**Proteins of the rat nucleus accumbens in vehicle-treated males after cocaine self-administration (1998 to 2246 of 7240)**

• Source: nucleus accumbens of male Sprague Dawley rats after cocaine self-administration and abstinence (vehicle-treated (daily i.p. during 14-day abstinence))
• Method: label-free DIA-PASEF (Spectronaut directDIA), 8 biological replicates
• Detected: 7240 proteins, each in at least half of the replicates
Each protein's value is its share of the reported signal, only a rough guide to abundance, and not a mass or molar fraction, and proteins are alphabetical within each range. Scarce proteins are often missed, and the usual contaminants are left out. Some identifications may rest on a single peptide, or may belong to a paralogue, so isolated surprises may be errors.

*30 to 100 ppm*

| Gene name | Description |
| --- | --- |
| Aatk | Apoptosis-associated tyrosine kinase |
| Abcb11 | Bile salt export pump |
| Abcb8 | Mitochondrial potassium channel ATP-binding subunit |
| Abi1 | Abl interactor 1 |
| Abr | Active breakpoint cluster region-related protein |
| Acap2 | Arf-GAP with coiled-coil, ANK repeat and PH domain-containing protein 2 |
| Aco1 | Cytoplasmic aconitate hydratase |
| Acot13 | Acyl-CoA thioesterase 13 |
| Acsl3 | Fatty acid CoA ligase Acsl3 |
| Actr10 | Actin related protein 10 |
| Adgrb1 | Adhesion G protein-coupled receptor B1 |
| Adgrl3 | Adhesion G protein-coupled receptor L3 |
| Agfg2 | ArfGAP with FG repeats 2 |
| Agpat1 | 1-acyl-sn-glycerol-3-phosphate acyltransferase |
| Ahcyl2 | Adenosylhomocysteinase-like 2 |
| Ajm1 | Apical junction component 1 homolog |
| Akap1 | A-kinase anchor protein 1, mitochondrial |
| Akr1b10 | Aldo-keto reductase family 1, member B8 |
| Akt3 | RAC-gamma serine/threonine-protein kinase |
| Aldh18a1 | Delta-1-pyrroline-5-carboxylate synthase |
| Ank1 | Ankyrin 1 |
| Apc | APC regulator of WNT signaling pathway |
| Arf6 | ADP-ribosylation factor 6 |
| Arl3 | ADP-ribosylation factor-like protein 3 |
| Arl6ip5 | PRA1 family protein 3 |
| Asah1 | Acid ceramidase |
| Atg3 | Ubiquitin-like-conjugating enzyme ATG3 |
| Atl2 | Atlastin GTPase 2 |
| Atp5pf | ATP synthase peripheral stalk subunit F6, mitochondrial |
| Atp9a | Phospholipid-transporting ATPase |
| Atxn10 | Ataxin-10 |
| Atxn2l | Ataxin 2-like |
| Bcam | Basal cell adhesion molecule |
| Bcs1l | Mitochondrial chaperone BCS1 |
| Begain | Brain-enriched guanylate kinase-associated |
| Blvra | Biliverdin reductase A |
| Btbd8 | BTB/POZ domain-containing protein 8 |
| Capns1 | Calpain small subunit 1 |
| Cbl | E3 ubiquitin-protein ligase CBL |
| Cbx1 | Chromobox 1 |
| Cdh4 | Cadherin-4 |
| Cdhr5 | Cadherin-related family member 5 |
| Cdk5rap3 | CDK5 regulatory subunit-associated protein 3 |
| Cep170b | Centrosomal protein 170B |
| Chmp2b | Charged multivesicular body protein 2B |
| Cirbp | Cold-inducible RNA-binding protein |
| Ckap5 | Cytoskeleton associated protein 5 |
| Clec4f | C-type lectin domain family 4 member F |
| Clvs1 | Clavesin-1 |
| Coa7 | Cytochrome c oxidase assembly factor 7 |
| Copb2 | Coatomer subunit beta' |
| Cpne1 | Copine-1 |
| Cpq | Carboxypeptidase Q |
| Crabp1 | Cellular retinoic acid-binding protein 1 |
| Csnk2b | Casein kinase II subunit beta |
| Cstb | Cystatin-B |
| Ctdnep1 | CTD nuclear envelope phosphatase 1 |
| Ctnnd2 | Catenin delta 2 |
| Ctsb | Cathepsin B |
| Cul4b | Cullin 4B |
| Dbt | Dihydrolipoamide acetyltransferase component of pyruvate dehydrogenase complex |
| Dcun1d1 | DCN1-like protein |
| Ddx17 | RNA helicase |
| Ddx19b | RNA helicase |
| Ddx21 | Nucleolar RNA helicase 2 |
| Ddx3x | RNA helicase |
| Dgke | Diacylglycerol kinase |
| Dgkh | Diacylglycerol kinase |
| Dgki | Diacylglycerol kinase iota |
| Dnaja3 | DnaJ heat shock protein family (Hsp40) member A3 |
| Dync1li2 | Cytoplasmic dynein 1 light intermediate chain 2 |
| Ech1 | Delta(3,5)-Delta(2,4)-dienoyl-CoA isomerase, mitochondrial |
| Eci2 | Enoyl-CoA delta isomerase 2 |
| Eeig1 | Estrogen-induced osteoclastogenesis regulator 1 |
| Efr3b | EFR3 homolog B |
| Ehd1 | EH domain-containing protein 1 |
| Ehd4 | EH-domain containing 4 |
| Eif2b4 | Translation initiation factor eIF2B subunit delta |
| Elavl2 | ELAV-like protein |
| Emd | Emerin |
| Eml2 | EMAP like 2 |
| ENSRNOG00000064101 | Aspartate aminotransferase, mitochondrial |
| ENSRNOG00000069655 | glyceraldehyde-3-phosphate dehydrogenase (phosphorylating) |
| Ephb2 | receptor protein-tyrosine kinase |
| Faf2 | FAS-associated factor 2 |
| Fah | Fumarylacetoacetase |
| Fahd1 | Oxaloacetate tautomerase FAHD1, mitochondrial |
| Faim2 | Protein lifeguard 2 |
| Fam234b | Protein FAM234B |
| Fam98b | Family with sequence similarity 98, member B |
| Fermt2 | FERM domain containing kindlin 2 |
| Fkbp2 | peptidylprolyl isomerase |
| Fn3k | protein-ribulosamine 3-kinase |
| Fsd1 | Fibronectin type III and SPRY domain-containing protein 1 |
| G3bp2 | G3BP stress granule assembly factor 2 |
| Gabrg2 | Gamma-aminobutyric acid receptor subunit gamma-2 |
| Gak | Cyclin-G-associated kinase |
| Galk1 | galactokinase |
| Galm | Galactose mutarotase |
| Gfpt1 | Glutamine--fructose-6-phosphate aminotransferase [isomerizing] 1 |
| Gmps | GMP synthase [glutamine-hydrolyzing] |
| Golga7 | Golgin subfamily A member 7 |
| Grk5 | G protein-coupled receptor kinase 5 |
| Grk6 | G protein-coupled receptor kinase |
| Gspt1 | Eukaryotic peptide chain release factor GTP-binding subunit |
| Guk1 | guanylate kinase |
| Hadh | Hydroxyacyl-coenzyme A dehydrogenase, mitochondrial |
| Hectd4 | HECT domain E3 ubiquitin protein ligase 4 |
| Hmox2 | Heme oxygenase 2 |
| Hnrnpul1 | Heterogeneous nuclear ribonucleoprotein U-like 1 |
| Ift22 | Intraflagellar transport protein 22 homolog |
| Ist1 | IST1 homolog |
| Itgb1 | Integrin beta |
| Jam3 | Junctional adhesion molecule C |
| Kcna4 | Potassium voltage-gated channel subfamily A member 4 |
| Kcnb1 | Potassium voltage-gated channel subfamily B member 1 |
| Kcnd2 | A-type voltage-gated potassium channel KCND2 |
| Khsrp | Far upstream element-binding protein 2 |
| Kidins220 | Kinase D-interacting substrate of 220 kDa |
| Kif5b | Kinesin-1 heavy chain |
| Lcmt1 | Leucine carboxyl methyltransferase 1 |
| Lin7a | Protein lin-7 homolog A |
| LOC134486654 | Large ribosomal subunit protein eL21 |
| Lrp1 | Prolow-density lipoprotein receptor-related protein 1 |
| Lrrtm1 | Leucine-rich repeat transmembrane neuronal protein 1 |
| Luc7l2 | RNA-binding protein Luc7-like |
| Mapk10 | Mitogen-activated protein kinase 10 |
| Mcu | Calcium uniporter protein |
| Mecr | Enoyl-[acyl-carrier-protein] reductase, mitochondrial |
| Mlf1 | Myeloid leukemia factor 1 |
| Morn4 | MORN repeat-containing protein 4 |
| Mpp3 | MAGUK p55 subfamily member 3 |
| Mpst | 3-mercaptopyruvate sulfurtransferase |
| Mt-cyb | Cytochrome b |
| Mtmr9 | Myotubularin related protein 9 |
| Mtor | Serine/threonine-protein kinase mTOR |
| Nceh1 | Neutral cholesterol ester hydrolase 1 |
| Necab1 | N-terminal EF-hand calcium-binding protein 1 |
| Nectin1 | Nectin cell adhesion molecule 1 |
| Nemf | Nuclear export mediator factor |
| Nexn | Nexilin |
| Nfu1 | NFU1 iron-sulfur cluster scaffold homolog, mitochondrial |
| Nova1 | RNA-binding protein Nova-1 |
| Nptx2 | Neuronal pentraxin-2 |
| Nrap | Nebulin-related anchoring protein |
| Nt5dc3 | 5'-nucleotidase domain containing 3 |
| Nudt19 | Acyl-coenzyme A diphosphatase NUDT19 |
| Odr4 | Protein odr-4 homolog |
| Pacsin3 | Protein kinase C and casein kinase substrate in neurons 3 |
| Pccb | Propionyl-CoA carboxylase beta chain, mitochondrial |
| Pcdh1 | Protocadherin 1 |
| Pcyox1l | Pcyox1l protein |
| Pcyt2 | Ethanolamine-phosphate cytidylyltransferase |
| Pdlim5 | PDZ and LIM domain protein 5 |
| Pdyn | Proenkephalin-B |
| Pex5l | PEX5-related protein |
| Pitpnm1 | Membrane-associated phosphatidylinositol transfer protein 1 |
| Pitpnm2 | Phosphatidylinositol transfer protein, membrane-associated 2 |
| Pitrm1 | Pitrilysin metalloproteinase 1 |
| Plcg1 | 1-phosphatidylinositol 4,5-bisphosphate phosphodiesterase gamma-1 |
| Plcl2 | Phosphoinositide phospholipase C |
| Plxna1 | Plexin A1 |
| Plxnc1 | Plexin C1 |
| Pnpo | Pyridoxine-5'-phosphate oxidase |
| Polr2e | DNA-directed RNA polymerases I, II, and III subunit RPABC1 |
| Ppm1a | Protein phosphatase 1A |
| Ppp2r5c | Serine/threonine-protein phosphatase 2A 56 kDa regulatory subunit |
| Ppp2r5d | Serine/threonine-protein phosphatase 2A 56 kDa regulatory subunit |
| Preb | Guanine nucleotide-exchange factor SEC12 |
| Prep | Prolyl endopeptidase |
| Prpf38b | Pre-mRNA-splicing factor 38B |
| Prrt2 | Proline-rich transmembrane protein 2 |
| Prune2 | Protein prune homolog 2 |
| Prxl2b | Prostamide/prostaglandin F synthase |
| Psmc4 | 26S proteasome regulatory subunit 6B |
| Psmd14 | Proteasome 26S subunit, non-ATPase 14 |
| Psmd7 | Proteasome 26S subunit, non-ATPase 7 |
| Psmd8 | 26S proteasome non-ATPase regulatory subunit 8 |
| Psmd9 | 26S proteasome non-ATPase regulatory subunit 9 |
| Psme1 | Proteasome activator complex subunit 1 |
| Ptgr2 | Prostaglandin reductase 2 |
| Ptprf | Receptor-type tyrosine-protein phosphatase F |
| Ptprn2 | Receptor-type tyrosine-protein phosphatase N2 |
| Rab5b | small monomeric GTPase |
| Rab6b | RAB6B, member RAS oncogene family |
| Rabggtb | Geranylgeranyl transferase type-2 subunit beta |
| Ranbp3 | RAN binding protein 3 |
| Raph1 | Ras association (RalGDS/AF-6) and pleckstrin homology domains 1 |
| Rdx | Radixin |
| Rgs17 | Regulator of G-protein signaling 17 |
| Rin1 | Ras and Rab interactor 1 |
| Rpl13a | Large ribosomal subunit protein uL13 |
| Rpl38 | Large ribosomal subunit protein eL38 |
| Rplp1 | Large ribosomal subunit protein P1 |
| Rtcb | RNA-splicing ligase RtcB homolog |
| Sae1 | SUMO-activating enzyme subunit 1 |
| Samm50 | Sorting and assembly machinery component 50 homolog |
| Scamp3 | Secretory carrier-associated membrane protein |
| Scn2a | Sodium channel protein |
| Scn4b | Sodium voltage-gated channel beta subunit 4 |
| Sec16a | Protein transport protein sec16 |
| Sec61b | Protein transport protein Sec61 subunit beta |
| Sema4b | Semaphorin 4B |
| Serbp1 | SERPINE1 mRNA-binding protein 1 |
| Serpina1 | Alpha-1-antiproteinase |
| Serpina3l | Serine (or cysteine) peptidase inhibitor, clade A, member 3N |
| Sh3kbp1 | SH3 domain-containing kinase-binding protein 1 |
| Slc44a1 | Choline transporter-like protein 1 |
| Slc6a6 | Sodium- and chloride-dependent taurine transporter |
| Snrpa1 | Small nuclear ribonucleoprotein polypeptide A' |
| Snx1 | Sorting nexin-1 |
| Spata2L | Spermatogenesis associated 2-like |
| Sphk2 | Sphingosine kinase 2 |
| Spock2 | SPARC/osteonectin, cwcv and kazal like domains proteoglycan 2 |
| Spryd4 | SPRY domain-containing protein 4 |
| Stk26 | non-specific serine/threonine protein kinase |
| Stmn4 | Stathmin-4 |
| Strip2 | Striatin interacting protein 2 |
| Strn3 | Striatin-3 |
| Susd2 | Sushi domain containing 2 |
| Sytl2 | Synaptotagmin-like 2 |
| Tbc1d17 | TBC1 domain family, member 17 |
| Tcea1 | Transcription elongation factor A protein 1 |
| Tgm2 | Protein-glutamine gamma-glutamyltransferase 2 |
| Timm21 | Mitochondrial import inner membrane translocase subunit Tim21 |
| Tmx1 | Thioredoxin-related transmembrane protein 1 |
| Tmx4 | Thioredoxin-related transmembrane protein 4 |
| Tomm40l | Mitochondrial import receptor subunit TOM40B |
| Tp53bp1 | Tumor protein p53 binding protein 1 |
| Tpd52 | Tumor protein D52 |
| Tpd52l1 | TPD52 like 1 |
| Tpd52l2 | Tumor protein D54 |
| Tra2b | Transformer-2 protein homolog beta |
| Trpv1 | Transient receptor potential cation channel subfamily V member 1 |
| Tsc1 | Hamartin |
| Twf1 | Twinfilin-1 |
| Twf2 | Twinfilin actin-binding protein 2 |
| U2af2 | Splicing factor U2AF subunit |
| Uba3 | NEDD8-activating enzyme E1 catalytic subunit |
| Ube2r2 | Ubiquitin-conjugating enzyme E2R 2 |
| Ubxn4 | UBX domain-containing protein 4 |
| Ufd1 | Ubiquitin recognition factor in ER-associated degradation protein 1 |
| Usp39 | ubiquitinyl hydrolase 1 |
| Wipf3 | WAS/WASL-interacting protein family member 3 |
| Wipi2 | WD repeat domain phosphoinositide-interacting protein 2 |
| Yars2 | Tyrosine--tRNA ligase, mitochondrial |
| Zc2hc1a | Zinc finger, C2HC-type containing 1A |
| Zfr | Zinc finger RNA-binding protein |
| Zfyve19 | Zinc finger FYVE-type containing 19 |